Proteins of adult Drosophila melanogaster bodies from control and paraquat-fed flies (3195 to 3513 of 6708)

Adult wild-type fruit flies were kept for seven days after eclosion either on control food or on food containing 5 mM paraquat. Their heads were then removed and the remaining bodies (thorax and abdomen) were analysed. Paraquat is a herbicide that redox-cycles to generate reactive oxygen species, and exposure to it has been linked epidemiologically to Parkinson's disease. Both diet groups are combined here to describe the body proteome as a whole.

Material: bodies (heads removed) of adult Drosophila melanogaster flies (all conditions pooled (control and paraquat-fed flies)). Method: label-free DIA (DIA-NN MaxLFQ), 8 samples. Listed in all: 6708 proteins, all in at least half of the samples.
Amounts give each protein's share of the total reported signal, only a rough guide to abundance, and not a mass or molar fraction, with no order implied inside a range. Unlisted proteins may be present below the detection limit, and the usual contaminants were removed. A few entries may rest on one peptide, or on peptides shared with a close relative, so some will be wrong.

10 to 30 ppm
symbol,protein name
Abcd1,ATP-binding cassette sub-family D member 1
Abi,"Abelson interacting protein, isoform D"
Ac76E,Adenylate cyclase type 2
Ack,Activated Cdc42 kinase Ack
Adf1,Transcription factor Adf-1
Agps,Alkylglycerone-phosphate synthase
AhcyL2,Adenosylhomocysteinase-like 2
alpha-Man-IIb,Alpha-mannosidase
anon-SAGE:Wang-055,Procollagen-proline 4-dioxygenase
anon-WO0140519.6,Peptidase S1 domain-containing protein
anon-WO0242455.53,"Uncharacterized protein, isoform D"
AP-1sigma,AP complex subunit sigma
arm,Armadillo segment polarity protein
Atat,Alpha-tubulin N-acetyltransferase 1
Atg9,Autophagy-related protein 9
ATP8A,Phospholipid-transporting ATPase
aus,"Argus, isoform A"
BcDNA:AT09463,"Uncharacterized protein, isoform A"
BcDNA:GH01761,GH01761p
BcDNA:GH05582,"Bloated, isoform D"
BcDNA:GH25462,GEO04448p1
BcDNA:RE20991,Galectin
BEST:CK00246,Transmembrane protein 35A
Bfc,Transcriptional cofactor Bfc
BicD,Protein bicaudal D
bru1,"Bruno 1, isoform B"
Bub3,"Bub3, isoform A"
Ca-beta,"Ca2+-channel-protein-beta-subunit, isoform L"
cbc,Protein CLP1 homolog
Ccp84Ag,Ccp84Ag
CDase,Neutral ceramidase
cer,Crammer
CG-6428,Asparaginase
CG11017,"Uncharacterized protein, isoform F"
CG1161,Uncharacterized protein CG1161
CG12056,Neuferricin homolog
CG14122,Uncharacterized protein
CG15359,GH27779p
CG15684,Oxysterol-binding protein
CG17065,N-acetylglucosamine-6-phosphate deacetylase
CG17633,Zinc carboxypeptidase A 1
CG17683,Probable cytosolic Fe-S cluster assembly factor CG17683
cg2736,GH15894p
CG31145,Extracellular serine/threonine protein CG31145
CG31367,"Uncharacterized protein, isoform C"
CG33108,Actin maturation protease
CG3817,RRP15-like protein
CG43427,Uncharacterized protein CG43427
CG5340,LD12611p
CG6153,PITH domain-containing protein CG6153
CG6712,Probable ribosome production factor 1
CG7872,DnaJ homolog subfamily C member 25 homolog
CG8054,GH23453p
CG9588,26S proteasome non-ATPase regulatory subunit 9
CG9645,Peptidase S1 domain-containing protein
CG9853,Golgi to ER traffic protein 4 homolog
chb,CLIP-associating protein
cindr,"CIN85 and CD2AP related, isoform J"
ClC-c,Chloride channel protein
Cln3,Battenin
Cog7,Conserved oligomeric Golgi complex subunit 7
cold,UPAR/Ly6 domain-containing protein cold
Cpes,Ceramide phosphoethanolamine synthase
Cpr30B,Cuticular protein 30B
Cpr97Ea,"Cuticular protein 97Ea, isoform A"
cpt,
Crag,DENN domain-containing protein Crag
CT34370,LD29159p
CT39634,"Uncharacterized protein, isoform B"
Cubn,Cubilin homolog
Cyfip,Cytoplasmic FMR1-interacting protein
Cyp12c1,"Probable cytochrome P450 12c1, mitochondrial"
Cyp309a2,Probable cytochrome P450 309a2
Cyp318a1,Probable cytochrome P450 318a1
Cyp40,"Cyclophilin 40, isoform A"
Cyp6a17,Probable cytochrome P450 6a17
Cyp6d4,Probable cytochrome P450 6d4
cyri,GH09096p
d3635,"2',5'-phosphodiesterase 12"
Ddx1,ATP-dependent RNA helicase Ddx1
Den1,"Deneddylase 1, isoform C"
Der-2,Derlin
Dg,Alpha-dystroglycan
Dif,Dorsal-related immunity factor Dif
DIP1,"DISCO interacting protein 1, isoform D"
DJ-1alpha,Protein DJ-1alpha
Dmac2,Distal membrane arm assembly component 2
Dmel\CG10208,RE64534p
Dmel\CG10877,LP04613p
Dmel\CG11110,Mitochondrial inner membrane protease subunit 2
Dmel\CG11790,GH08893p
Dmel\CG1208,"Uncharacterized protein, isoform C"
Dmel\CG12093,AT02196p
Dmel\CG12111,AT17652p
Dmel\CG12134,WD repeat-containing protein 89
Dmel\CG1275,LD36721p
Dmel\CG13018,Cytochrome c oxidase assembly factor 5
Dmel\CG13126,RE01590p
Dmel\CG14434,"Uncharacterized protein, isoform C"
Dmel\CG14540,Protein tweety homolog
Dmel\CG14823,Lysozyme
Dmel\CG15012,GEO04055p1
Dmel\CG15459,Uncharacterized protein
Dmel\CG1607,"Uncharacterized protein, isoform C"
Dmel\CG16965,MIP16835p1
Dmel\CG17005,AT13609p
Dmel\CG18130,FI06001p
Dmel\CG18568,GH18325p
Dmel\CG1941,Acyltransferase
Dmel\CG1943,Microtubule-associated protein Jupiter
Dmel\CG30324,GEO11848p1
Dmel\CG30392,"Uncharacterized protein, isoform A"
Dmel\CG3040,GM01152p
Dmel\CG31007,IP04476p
Dmel\CG33181,"Uncharacterized protein, isoform C"
Dmel\CG33310,Uncharacterized protein
Dmel\CG34026,GEO11136p1
Dmel\CG34150,Complex III assembly factor LYRM7
Dmel\CG34291,Seminal fluid protein
Dmel\CG4186,Coiled-coil-helix-coiled-coil-helix domain-containing protein 7
Dmel\CG42380,GH02741p3
Dmel\CG42488,Transmembrane protein 141
Dmel\CG43092,Uncharacterized protein
Dmel\CG43397,"Uncharacterized protein, isoform A"
Dmel\CG4438,IP07252p
Dmel\CG4607,RH58543p
Dmel\CG4849,116 kDa U5 small nuclear ribonucleoprotein component
Dmel\CG5062,Cilia- and flagella-associated protein 45
Dmel\CG5191,IP13792p
Dmel\CG5335,Galectin
Dmel\CG5515,FI08802p
Dmel\CG5608,Protein VAC14 homolog
Dmel\CG6013,GH10002p
Dmel\CG6055,RE43931p
Dmel\CG6125,"Uncharacterized protein, isoform A"
Dmel\CG6356,FI05810p
Dmel\CG6602,Uncharacterized protein
Dmel\CG7115,"Uncharacterized protein, isoform A"
Dmel\CG7140,Glucose-6-phosphate 1-dehydrogenase
Dmel\CG7264,RE41410p
Dmel\CG7408,"Uncharacterized protein, isoform B"
Dmel\CG7739,RE36966p
Dmel\CG8028,"Uncharacterized protein, isoform C"
Dmel\CG8034,"Uncharacterized protein, isoform A"
Dmel\CG8149,LD31448p
Dmel\CG8785,GH04538p
Dmel\CG9171,RE67001p
Dmel\CG9175,FI09914p
Dmel\CG9330,ATP-binding cassette sub-family F member 3
Dmel\CG9784,"Uncharacterized protein, isoform C"
Dmel\CG9861,FI19406p1
drn,"Doctor no, isoform B"
e,Beta-alanyl-bioamine nonribosomal peptide synthetase ebony
ECSIT,"Evolutionarily conserved signaling intermediate in Toll pathway, mitochondrial"
EG:171D11.2,LD18126p
egl,"Egalitarian, isoform B"
Ehbp1,"Eps15 homology domain containing protein-binding protein 1, isoform F"
eIF2Bdelta,"Eukaryotic translation initiation factor 2B subunit delta, isoform A"
eIF2Bepsilon,eIF-2B GDP-GTP exchange factor subunit epsilon
eIF2Bgamma,Eukaryotic translation initiation factor 2B subunit gamma
Elovl7,Very long chain fatty acid elongase 7
Elp1,Elongator complex protein 1
Elp2,Elongator complex protein 2
Fatp3,"Fatty acid transport protein 3, isoform A"
Fbl6,"F-box and leucine-rich repeat protein 6, isoform A"
FIG4,FIG4 phosphoinositide 5-phosphatase
Fmo-1,Flavin-containing monooxygenase
frm,"Farmer, isoform H"
GAA1,Glycosylphosphatidylinositol anchor attachment 1
galla-1,MIP18 family protein galla-1
gh06087,"Uncharacterized protein, isoform A"
GLaz,"Glial lazarillo, isoform A"
Golgin245,Golgin-245
GstZ2,Probable maleylacetoacetate isomerase 2
gudu,Armadillo repeat-containing protein gudu
Gycalpha99B,Head-specific guanylate cyclase
Hdc,Histidine decarboxylase
hfp,Poly(U)-binding-splicing factor hfp
Hip14,Palmitoyltransferase Hip14
how,Protein held out wings
Hrd3,"HMG-coA reductase degradation 3, isoform A"
Idi,Isopentenyl-diphosphate Delta-isomerase
indra,Zinc finger protein indra
IPP,LD06095p
Irk3,"Inwardly rectifying potassium channel 3, isoform D"
Jhbp1,Juvenile hormone binding protein 1
kappaTry,KappaTry
klar,"Klarsicht, isoform E"
kri,"Krishah, isoform B"
KrT95D,"Krueppel target at 95D, isoform A"
l(2)gd1,Coiled-coil and C2 domain-containing protein 1-like
l(2)SH0542,IP20706p
l(3)87Df,"Cytochrome c oxidase assembly protein COX20, mitochondrial"
lectin-21Ca,IP21085p
Lectin-galC1,"Galactose-specific C-type lectin, isoform A"
LpR2,Very low-density lipoprotein receptor
LUBEL,E3 ubiquitin-protein ligase lubel
Mal-A2,Maltase A2
Mal-A3,Maltase A3
Mdr49,Multidrug resistance protein homolog 49
Mi-2,Chromodomain-helicase-DNA-binding protein Mi-2 homolog
Mkk4,"MAP kinase kinase 4, isoform A"
mle,Dosage compensation regulator mle
mor,Brahma associated protein 155 kDa
Mp,"Multiplexin, isoform R"
MP1,Melanization protease 1
mRpL1,Large ribosomal subunit protein uL1m
mRpL40,Mitochondrial ribosomal protein L40
mRpL52,Large ribosomal subunit protein mL52
mRRF2,"Ribosome-releasing factor 2, mitochondrial"
Mst98Ca,GH09231p
mTor,Serine/threonine-protein kinase mTor
mud,"Mushroom body defect, isoform H"
Naam,nicotinamidase
NAAT1,Sodium-dependent nutrient amino acid transporter 1
Nckx30C,Sodium/potassium/calcium exchanger Nckx30C
ND-20L,"NADH dehydrogenase (Ubiquinone) 20 kDa subunit-like, isoform A"
ND-51L2,"NADH dehydrogenase (Ubiquinone) 51 kDa subunit-like 2, isoform A"
ND-B14.5AL,Complex I-B14.5a
NEST:bs18d12,FI08446p
NimB5,IP09831p
Nmnat,Nicotinamide-nucleotide adenylyltransferase
Non3,Ribosome production factor 2 homolog
Nup43,Nucleoporin 43kD
Nup44A,Nucleoporin seh1
Nup75,Nuclear pore complex protein Nup75
Nup93-2,Nuclear pore protein
Obp56a,General odorant-binding protein 56a
Obp57a,General odorant-binding protein 57a
obst-E,Protein obstructor-E
ocm,"Over compensating males, isoform A"
Orcokinin,GEO08248p1
Orct,Organic cation transporter protein
ORMDL,ORM1-like protein
Ote,Otefin
Pal1,Peptidyl-alpha-hydroxyglycine alpha-amidating lyase 1
pasi2,LD42595p
PCNA2,Proliferating cell nuclear antigen 2
Pcyt2,choline-phosphate cytidylyltransferase
Pde8,"High affinity cAMP-specific and IBMX-insensitive 3',5'-cyclic phosphodiesterase 8"
peng,Protein penguin
Pex11c,"Peroxin 11c, isoform B"
Pex16,Peroxisomal membrane protein PEX16
Pgant7,N-acetylgalactosaminyltransferase 7
PGRP-LB,Peptidoglycan-recognition protein LB
Phf5a,PHD finger-like domain-containing protein 5A
PhLP2,Phosducin-like protein 2
PI31,Proteasome inhibitor PI31 subunit
Pi4KIIIalpha,"Phosphatidylinositol 4-kinase III alpha, isoform D"
PIG-L,N-acetylglucosaminylphosphatidylinositol deacetylase
PKD,Serine/threonine-protein kinase
Polr2E,RPB5 homolog
Prp39,Pre-mRNA-processing factor 39
Ptp36E,"Protein tyrosine phosphatase 36E, isoform A"
qkr58E-1,GH05812p
qm,"Quemao, isoform A"
Rab30,Ras-related protein Rab-30
RagC-D,GH16429p
Rb97D,Ribonucleoprotein RB97D
rdhB,GH05294p
rdog,LD17001p
rg,Neurobeachin
rgn,"Regeneration, isoform B"
Rhau,RNA helicase
rho-4,Rhomboid protease
RhoGAP68F,Rho GTPase-activating protein 68F
Rnp4F,RNA-binding protein 4F
Rox8,FI04408p
Rpn12R,26S proteasome non-ATPase regulatory subunit 8
Rsph1,AT19426p
Rsph3,GH13213p
salto,"Salto, isoform A"
SCCRO4,DCN1-like protein 4
scramb1,Phospholipid scramblase
Septin1,Septin-1
Septin2,Septin-2
Ser7,GH14088p
Sil1,Nucleotide exchange factor Sil1
sip3,E3 ubiquitin-protein ligase HRD1
Sirt2,NAD-dependent protein deacetylase Sirt2
Slh,Protein sly1 homolog
SmydA-8,"SET domain-containing protein SmydA-8, isoform A"
Snap29,LD03592p
SNRPG,Probable small nuclear ribonucleoprotein G
sordd1,RING-type E3 ubiquitin transferase
sosie,RE05274p
Spn77Ba,Serine protease inhibitor 77Ba
Sptr,Sepiapterin reductase
spz,Protein spaetzle
sqa,"Spaghetti-squash activator, isoform C"
Srp19,Signal recognition particle 19 kDa protein
Srp54,LD29830p
Srrm234,"Serine-arginine repetitive matrix 2/3/4, isoform F"
Stt3A,Dolichyl-diphosphooligosaccharide--protein glycotransferase
STUB1,Carboxy terminus of Hsp70-interacting protein
stwl,LD17962p
SWIP,WASH complex subunit 4
syd,JNK-interacting protein 3
Tango5,FI17817p1
Tim8,Mitochondrial import inner membrane translocase subunit Tim8
Tmem63,Mechanosensitive cation channel Tmem63
Tomosyn,"Tomosyn, isoform C"
Top1,DNA topoisomerase 1
Tsp29Fa,Tetraspanin
Tssk2,AT03158p
Uba3,Nedd8-activating enzyme E1 catalytic subunit
Ubr1,E3 ubiquitin-protein ligase UBR1
unmet,Carnosine N-methyltransferase unmet
Use1,Vesicle transport protein USE1
Usp10,ubiquitinyl hydrolase 1
VAChT,Vesicular acetylcholine transporter
Vha100-5,V-type proton ATPase subunit a
Vps16A,Vacuolar protein sorting-associated protein 16 homolog
Vps53,Vacuolar protein sorting-associated protein 53 homolog
wds,Protein will die slowly
wmd,Serine-threonine kinase receptor-associated protein
Yqy,SD10554p
Zip99C,Zinc transporter ZIP13 homolog
Zmynd10,Zinc finger MYND domain-containing protein 10 homolog